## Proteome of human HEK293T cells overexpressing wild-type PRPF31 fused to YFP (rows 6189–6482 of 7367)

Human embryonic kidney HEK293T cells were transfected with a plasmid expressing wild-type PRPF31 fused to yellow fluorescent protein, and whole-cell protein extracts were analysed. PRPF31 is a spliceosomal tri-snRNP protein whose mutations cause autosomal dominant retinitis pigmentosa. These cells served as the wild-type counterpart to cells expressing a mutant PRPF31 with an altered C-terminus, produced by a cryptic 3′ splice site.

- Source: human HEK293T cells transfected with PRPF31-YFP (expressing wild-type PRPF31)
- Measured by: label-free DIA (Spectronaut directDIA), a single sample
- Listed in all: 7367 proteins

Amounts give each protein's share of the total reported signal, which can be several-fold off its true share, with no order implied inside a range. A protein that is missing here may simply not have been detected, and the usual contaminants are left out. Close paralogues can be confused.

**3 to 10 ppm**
- ADPRHL1 (Inactive ADP-ribosyltransferase ARH2)
- ALKBH3 (Alpha-ketoglutarate-dependent dioxygenase alkB homolog 3)
- ALMS1 (Centrosome-associated protein ALMS1)
- ANTXR1 (Anthrax toxin receptor 1)
- ARB2A (Cotranscriptional regulator ARB2A)
- ARHGAP10 (Rho GTPase-activating protein 10)
- B4GALT1 (Beta-1,4-galactosyltransferase 1)
- B4GALT7 (Beta-1,4-galactosyltransferase 7)
- BIRC2 (Baculoviral IAP repeat-containing protein 2)
- BLTP2 (Bridge-like lipid transfer protein family member 2)
- BORCS8 (BLOC-1-related complex subunit 8)
- C1GALT1C1 (C1GALT1-specific chaperone 1)
- C3orf38 (Uncharacterized protein C3orf38)
- CCDC18 (Coiled-coil domain-containing protein 18)
- CENPP (Centromere protein P)
- CEP83 (Centrosomal protein of 83 kDa)
- CERS1 (Ceramide synthase 1)
- CHCHD6 (MICOS complex subunit MIC25)
- CISD3 (CDGSH iron-sulfur domain-containing protein 3, mitochondrial)
- CLCN5 (H(+)/Cl(-) exchange transporter 5)
- CNTN1 (Contactin-1)
- COL4A2 (Collagen alpha-2(IV) chain)
- COQ2 (4-hydroxybenzoate polyprenyltransferase, mitochondrial)
- CTSV (Cathepsin L2)
- DCBLD1 (Discoidin, CUB and LCCL domain-containing protein 1)
- DEF8 (Differentially expressed in FDCP 8 homolog)
- DIPK1B (Divergent protein kinase domain 1B)
- DNAJB14 (DnaJ homolog subfamily B member 14)
- DNAJC25 (DnaJ homolog subfamily C member 25)
- DOP1A (Protein DOP1A)
- DPF1 (Zinc finger protein neuro-d4)
- EFNB2 (Ephrin-B2)
- EIF5A2 (Eukaryotic translation initiation factor 5A-2)
- EPB41L5 (Band 4.1-like protein 5)
- EVI5 (Ecotropic viral integration site 5 protein homolog)
- FAM193B (Protein FAM193B)
- FHIP2B (FHF complex subunit HOOK-interacting protein 2B)
- GARRE1 (Granule associated Rac and RHOG effector protein 1)
- GFER (FAD-linked sulfhydryl oxidase ALR)
- GLCCI1 (Glucocorticoid-induced transcript 1 protein)
- GOLGA1 (Golgin subfamily A member 1)
- GPAT3 (Glycerol-3-phosphate acyltransferase 3)
- GTPBP2 (GTP-binding protein 2)
- GULP1 (PTB domain-containing engulfment adapter protein 1)
- HPS3 (BLOC-2 complex member HPS3)
- HYI (Putative hydroxypyruvate isomerase)
- IFFO1 (Non-homologous end joining factor IFFO1)
- IKZF5 (Zinc finger protein Pegasus)
- INPP1 (Inositol polyphosphate 1-phosphatase)
- IQSEC2 (IQ motif and SEC7 domain-containing protein 2)
- JADE1 (Protein Jade-1)
- KLHDC3 (Kelch domain-containing protein 3)
- KLHL7 (Kelch-like protein 7)
- LDLRAP1 (Low density lipoprotein receptor adapter protein 1)
- LIMD2 (LIM domain-containing protein 2)
- MAGI3 (Membrane-associated guanylate kinase, WW and PDZ domain-containing protein 3)
- MAN2B2 (Epididymis-specific alpha-mannosidase)
- MAPK12 (Mitogen-activated protein kinase 12)
- MAST4 (Microtubule-associated serine/threonine-protein kinase 4)
- MED9 (Mediator of RNA polymerase II transcription subunit 9)
- METTL25 (Probable methyltransferase-like protein 25)
- METTL26 (Methyltransferase-like 26)
- MGST2 (Microsomal glutathione S-transferase 2)
- MNX1 (Motor neuron and pancreas homeobox protein 1)
- MSRB2 (Methionine-R-sulfoxide reductase B2, mitochondrial)
- MUS81 (Structure-specific endonuclease subunit MUS81)
- NAPB (Beta-soluble NSF attachment protein)
- NGRN (Neugrin)
- PAFAH2 (Platelet-activating factor acetylhydrolase 2, cytoplasmic)
- PARP4 (Protein mono-ADP-ribosyltransferase PARP4)
- PATJ (InaD-like protein)
- PEDS1 (Plasmanylethanolamine desaturase 1)
- PHC1 (Polyhomeotic-like protein 1)
- PICK1 (PRKCA-binding protein)
- PKMYT1 (Membrane-associated tyrosine- and threonine-specific cdc2-inhibitory kinase)
- PKP4 (Plakophilin-4)
- PLCD3 (1-phosphatidylinositol 4,5-bisphosphate phosphodiesterase delta-3)
- PNPLA2 (Patatin-like phospholipase domain-containing protein 2)
- POLR2M (DNA-directed RNA polymerase II subunit GRINL1A)
- POMGNT1 (Protein O-linked-mannose beta-1,2-N-acetylglucosaminyltransferase 1)
- POMT1 (Protein O-mannosyl-transferase 1)
- POT1 (Protection of telomeres protein 1)
- PPP1R13L (RelA-associated inhibitor)
- PRDM2 (PR domain zinc finger protein 2)
- R3HCC1L (Coiled-coil domain-containing protein R3HCC1L)
- RAB31 (Ras-related protein Rab-31)
- RBM20 (RNA-binding protein 20)
- RCHY1 (RING finger and CHY zinc finger domain-containing protein 1)
- RECQL4 (ATP-dependent DNA helicase Q4)
- RFTN1 (Raftlin)
- RIMS4 (Regulating synaptic membrane exocytosis protein 4)
- RNASEL (2-5A-dependent ribonuclease)
- RNF13 (E3 ubiquitin-protein ligase RNF13)
- RPP14 (Ribonuclease P protein subunit p14)
- SEC14L2 (SEC14-like protein 2)
- SELENOH (Selenoprotein H)
- SELENOS (Selenoprotein S)
- SENP6 (Sentrin-specific protease 6)
- SHQ1 (Protein SHQ1 homolog)
- SIRPA (Tyrosine-protein phosphatase non-receptor type substrate 1)
- SLC12A7 (Solute carrier family 12 member 7)
- SLC20A2 (Sodium-dependent phosphate transporter 2)
- SLC25A32 (Solute carrier family 25 member 32)
- SMTN (Smoothelin)
- SNX11 (Sorting nexin-11)
- SPHK2 (Sphingosine kinase 2)
- SREK1IP1 (Protein SREK1IP1)
- TADA2A (Transcriptional adapter 2-alpha)
- TAF1B (TATA box-binding protein-associated factor RNA polymerase I subunit B)
- TCTN3 (Tectonic-3)
- TDG (G/T mismatch-specific thymine DNA glycosylase)
- TFE3 (Transcription factor E3)
- TNFRSF10D (Tumor necrosis factor receptor superfamily member 10D)
- TP73 (Tumor protein p73)
- TPD52L1 (Tumor protein D53)
- TSC1 (Hamartin)
- TTC14 (Tetratricopeptide repeat protein 14)
- TTC21B (Tetratricopeptide repeat protein 21B)
- TUBE1 (Tubulin epsilon chain)
- TYW1 (S-adenosyl-L-methionine-dependent tRNA 4-demethylwyosine synthase TYW1)
- TYW3 (tRNA wybutosine-synthesizing protein 3 homolog)
- TYW5 (tRNA wybutosine-synthesizing protein 5)
- UBE2Q1 (Ubiquitin-conjugating enzyme E2 Q1)
- UGCG (Ceramide glucosyltransferase)
- ULBP3 (UL16-binding protein 3)
- USP33 (Ubiquitin carboxyl-terminal hydrolase 33)
- VANGL1 (Vang-like protein 1)
- VPS13D (Intermembrane lipid transfer protein VPS13D)
- VPS8 (Vacuolar protein sorting-associated protein 8 homolog)
- WEE1 (Wee1-like protein kinase)
- WTIP (Wilms tumor protein 1-interacting protein)
- YPEL5 (Protein yippee-like 5)
- ZC3H8 (Zinc finger CCCH domain-containing protein 8)
- ZDHHC3 (Palmitoyltransferase ZDHHC3)
- ZER1 (Protein zer-1 homolog)
- ZNF185 (Zinc finger protein 185)
- ZNF254 (Zinc finger protein 254)
- ZNF462 (Zinc finger protein 462)

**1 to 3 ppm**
- ABCA3 (Phospholipid-transporting ATPase ABCA3)
- ADAM17 (Disintegrin and metalloproteinase domain-containing protein 17)
- AFMID (Kynurenine formamidase)
- AFTPH (Aftiphilin)
- ANKRD16 (Ankyrin repeat domain-containing protein 16)
- APBA2 (Amyloid-beta A4 precursor protein-binding family A member 2)
- ARHGEF11 (Rho guanine nucleotide exchange factor 11)
- AS3MT (Arsenite methyltransferase)
- ASB3 (Ankyrin repeat and SOCS box protein 3)
- BANP (Protein BANP)
- BARD1 (BRCA1-associated RING domain protein 1)
- BCDIN3D (RNA 5'-monophosphate methyltransferase)
- BIN3 (Bridging integrator 3)
- BRSK1 (Serine/threonine-protein kinase BRSK1)
- BTBD9 (BTB/POZ domain-containing protein 9)
- C15orf39 (Uncharacterized protein C15orf39)
- C6orf47 (Uncharacterized protein C6orf47)
- C6orf89 (Bombesin receptor-activated protein C6orf89)
- CADM4 (Cell adhesion molecule 4)
- CAMKK2 (Calcium/calmodulin-dependent protein kinase kinase 2)
- CBX6 (Chromobox protein homolog 6)
- CENPN (Centromere protein N)
- CHCHD5 (Coiled-coil-helix-coiled-coil-helix domain-containing protein 5)
- CHD5 (Chromodomain-helicase-DNA-binding protein 5)
- CHSY1 (Chondroitin sulfate synthase 1)
- CHTF8 (Chromosome transmission fidelity protein 8 homolog)
- CMTR2 (Cap-specific mRNA (nucleoside-2'-O-)-methyltransferase 2)
- CNNM1 (Metal transporter CNNM1)
- COA5 (Cytochrome c oxidase assembly factor 5)
- COQ3 (Ubiquinone biosynthesis O-methyltransferase, mitochondrial)
- CPNE2 (Copine-2)
- CYP2U1 (Cytochrome P450 2U1)
- DAB2 (Disabled homolog 2)
- DENND11 (DENN domain-containing protein 11)
- DEPDC1B (DEP domain-containing protein 1B)
- DNAAF2 (Protein kintoun)
- DNMT3B (DNA (cytosine-5)-methyltransferase 3B)
- DYNLT3 (Dynein light chain Tctex-type 3)
- EPC2 (Enhancer of polycomb homolog 2)
- EPHB1 (Ephrin type-B receptor 1)
- ERF (ETS domain-containing transcription factor ERF)
- EXTL3 (Exostosin-like 3)
- FADS1 (Acyl-CoA (8-3)-desaturase)
- FAM76A (Protein FAM76A)
- FAM83G (Protein FAM83G)
- FAS (Tumor necrosis factor receptor superfamily member 6)
- FCGRT (IgG receptor FcRn large subunit p51)
- FLNC (Filamin-C)
- FUT8 (Alpha-(1,6)-fucosyltransferase)
- GALNT4 (Polypeptide N-acetylgalactosaminyltransferase 4)
- GALNT6 (Polypeptide N-acetylgalactosaminyltransferase 6)
- GEMIN8 (Gem-associated protein 8)
- GGACT (Gamma-glutamylaminecyclotransferase)
- GID4 (Glucose-induced degradation protein 4 homolog)
- GJA1 (Gap junction alpha-1 protein)
- GKAP1 (G kinase-anchoring protein 1)
- GORASP1 (Golgi reassembly-stacking protein 1)
- GPM6A (Neuronal membrane glycoprotein M6-a)
- GPRASP2 (G-protein coupled receptor-associated sorting protein 2)
- GRB10 (Growth factor receptor-bound protein 10)
- GZF1 (GDNF-inducible zinc finger protein 1)
- HDAC4 (Histone deacetylase 4)
- HMGCL (Hydroxymethylglutaryl-CoA lyase, mitochondrial)
- HOMER2 (Homer protein homolog 2)
- IFT70A (Intraflagellar transport protein 70A)
- IP6K1 (Inositol hexakisphosphate kinase 1)
- ISG15 (Ubiquitin-like protein ISG15)
- KCTD6 (BTB/POZ domain-containing protein KCTD6)
- KIAA1217 (Sickle tail protein homolog)
- KLHL26 (Kelch-like protein 26)
- LGALS1 (Galectin-1)
- LRFN3 (Leucine-rich repeat and fibronectin type-III domain-containing protein 3)
- LRP8 (Low-density lipoprotein receptor-related protein 8)
- MAP3K5 (Mitogen-activated protein kinase kinase kinase 5)
- MEX3A (RNA-binding protein MEX3A)
- MINDY1 (Ubiquitin carboxyl-terminal hydrolase MINDY-1)
- MKNK1 (MAP kinase-interacting serine/threonine-protein kinase 1)
- MKRN1 (E3 ubiquitin-protein ligase makorin-1)
- MLLT3 (Protein AF-9)
- MMAA (Methylmalonic aciduria type A protein, mitochondrial)
- MON1A (Vacuolar fusion protein MON1 homolog A)
- MREG (Melanoregulin)
- MSANTD2 (Myb/SANT-like DNA-binding domain-containing protein 2)
- MSL1 (Male-specific lethal 1 homolog)
- MTFR1L (Mitochondrial fission regulator 1-like)
- MTNAP1 (Mitochondrial nucleoid-associated protein 1)
- NAGA (Alpha-N-acetylgalactosaminidase)
- NBR1 (Next to BRCA1 gene 1 protein)
- NDST1 (Bifunctional heparan sulfate N-deacetylase/N-sulfotransferase 1)
- NDUFAB1 (Acyl carrier protein, mitochondrial)
- NDUFV3 (NADH dehydrogenase [ubiquinone] flavoprotein 3, mitochondrial)
- NPAT (Protein NPAT)
- NUDT8 (Mitochondrial coenzyme A diphosphatase NUDT8)
- NUMBL (Numb-like protein)
- OSBPL1A (Oxysterol-binding protein-related protein 1)
- PARP12 (Protein mono-ADP-ribosyltransferase PARP12)
- PDCD7 (Programmed cell death protein 7)
- PEX10 (Peroxisome biogenesis factor 10)
- PIP4P2 (Type 2 phosphatidylinositol 4,5-bisphosphate 4-phosphatase)
- PIP5K1C (Phosphatidylinositol 4-phosphate 5-kinase type-1 gamma)
- PLCB4 (1-phosphatidylinositol 4,5-bisphosphate phosphodiesterase beta-4)
- PLCH1 (1-phosphatidylinositol 4,5-bisphosphate phosphodiesterase eta-1)
- PLEKHF2 (Pleckstrin homology domain-containing family F member 2)
- PODXL2 (Podocalyxin-like protein 2)
- PPP2R3A (Serine/threonine-protein phosphatase 2A regulatory subunit B'' subunit alpha)
- PPP3CC (Serine/threonine-protein phosphatase 2B catalytic subunit gamma isoform)
- PRDM10 (PR domain zinc finger protein 10)
- PRKAB2 (5'-AMP-activated protein kinase subunit beta-2)
- PTPRA (Receptor-type tyrosine-protein phosphatase alpha)
- R3HDM1 (R3H domain-containing protein 1)
- RAB8B (Ras-related protein Rab-8B)
- RCBTB1 (RCC1 and BTB domain-containing protein 1)
- RGPD5 (RANBP2-like and GRIP domain-containing protein 5/6)
- RMI1 (RecQ-mediated genome instability protein 1)
- RNF31 (E3 ubiquitin-protein ligase RNF31)
- RUFY2 (RUN and FYVE domain-containing protein 2)
- SCLT1 (Sodium channel and clathrin linker 1)
- SDHAF4 (Succinate dehydrogenase assembly factor 4, mitochondrial)
- SEC22A (Vesicle-trafficking protein SEC22a)
- SENP7 (Sentrin-specific protease 7)
- SH3BP4 (SH3 domain-binding protein 4)
- SH3KBP1 (SH3 domain-containing kinase-binding protein 1)
- SHPRH (E3 ubiquitin-protein ligase SHPRH)
- SIRT5 (NAD-dependent protein deacylase sirtuin-5, mitochondrial)
- SLC23A2 (Solute carrier family 23 member 2)
- SLC26A2 (Sulfate transporter)
- SNAPC1 (snRNA-activating protein complex subunit 1)
- SNX14 (Sorting nexin-14)
- SPOP (Speckle-type POZ protein)
- SPPL2B (Signal peptide peptidase-like 2B)
- STARD3 (StAR-related lipid transfer protein 3)
- STK35 (Serine/threonine-protein kinase 35)
- SUSD5 (Sushi domain-containing protein 5)
- TAF1 (Transcription initiation factor TFIID subunit 1)
- TAF3 (Transcription initiation factor TFIID subunit 3)
- TCF12 (Transcription factor 12)
- TECPR2 (Tectonin beta-propeller repeat-containing protein 2)
- TET2 (Methylcytosine dioxygenase TET2)
- TEX2 (Testis-expressed protein 2)
- TIFA (TRAF-interacting protein with FHA domain-containing protein A)
- TMEM164 (Transmembrane protein 164)
- TMEM222 (Transmembrane protein 222)
- TMEM35B (Transmembrane protein 35B)
- TMSB10 (Thymosin beta-10)
- TOX3 (TOX high mobility group box family member 3)
- TRAPPC6A (Trafficking protein particle complex subunit 6A)
- TRIM44 (Tripartite motif-containing protein 44)
- TXNDC15 (Thioredoxin domain-containing protein 15)
- UBP1 (Upstream-binding protein 1)
- USP54 (Ubiquitin carboxyl-terminal hydrolase 54)
- VAMP4 (Vesicle-associated membrane protein 4)
- VSNL1 (Visinin-like protein 1)
- ZBTB48 (Zinc finger and BTB domain-containing protein 48)
- ZHX3 (Zinc fingers and homeoboxes protein 3)
- ZNF362 (Zinc finger protein 362)
- ZNF618 (Zinc finger protein 618)